## PA4918 – nicotinamidase in Pseudomonas aeruginosa

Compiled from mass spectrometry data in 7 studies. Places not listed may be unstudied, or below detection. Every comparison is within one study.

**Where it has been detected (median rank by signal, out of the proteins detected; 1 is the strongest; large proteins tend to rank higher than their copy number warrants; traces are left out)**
* cultured cells	rank 1400 of 3300 (7 studies, 990 to 2500)
* cultured cells (Pseudomonas aeruginosa with Pseudomonas phage phiKZ)	rank 1500 of 3300 (1 study)
* intracellular in epithelial cells (Pseudomonas aeruginosa with Homo sapiens)	rank 2700 of 4200 (1 study)